N,N'-Diacetylputrescine

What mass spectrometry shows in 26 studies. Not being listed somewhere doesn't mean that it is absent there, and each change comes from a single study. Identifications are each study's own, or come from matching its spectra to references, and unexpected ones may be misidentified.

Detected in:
* stool (Homo sapiens)	4 studies
* feces (Homo sapiens)	4 studies
* urine (Homo sapiens)	3 studies
* saliva (Homo sapiens)	2 studies
* feces (Rattus norvegicus)	2 studies
* cultured cells (Amycolatopsis japonicum)	1 study
* whole worm (Caenorhabditis elegans)	1 study
* cultured cells (Cladosporium herbarum)	1 study
* cultured cells (Curvularia lunata)	1 study
* plant extract (Cyrtopodium glutiniferum)	1 study
* cultured cells (Epicoccum nigrum)	1 study
* cultured cells (Escherichia coli)	1 study
* infant stool (Homo sapiens)	1 study
* sputum (Homo sapiens)	1 study
* duodenum content (Mus musculus)	1 study
* cultured cells (Penicillium glabrum)	1 study
* cultured cells (Streptomyces nojiriensis)	1 study
* ocean sediment (microbial community)	1 study
* stromatolite (microbial community)	1 study
* feces (microbial community with Mus musculus)	1 study

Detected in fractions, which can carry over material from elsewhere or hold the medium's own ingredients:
* culture medium (Caenorhabditis elegans)	1 study
* cultured cells, culture medium (Calothrix sp.)	1 study
* cultured cells, culture medium (Chlorogloeopsis fritschii)	1 study
* cultured cells, culture medium (Nodularia sphaerocarpa)	1 study
* cultured cells, culture medium (Nostoc sp. PCC 7120)	1 study
* cultured cells, culture medium (Phormidium molle)	1 study
* cultured cells, culture medium (Synechococcus elongatus)	1 study
* cultured cells, culture medium (Tolypothrix tenuis)	1 study